# At5g33300 – At5g33300, Arabidopsis thaliana [AT5G33300]

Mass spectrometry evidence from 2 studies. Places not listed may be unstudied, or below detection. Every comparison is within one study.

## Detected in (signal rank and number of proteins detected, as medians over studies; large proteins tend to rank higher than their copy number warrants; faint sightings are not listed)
- whole plant  no. 5300 of 10000 (1 study)

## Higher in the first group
- phosphate vs phosphate-starved [Arabidopsis thaliana suspension cell cultures]: 1.9-fold (n=4)
- phosphite vs phosphate-starved [Arabidopsis thaliana suspension cell cultures]: 1.6-fold (n=4)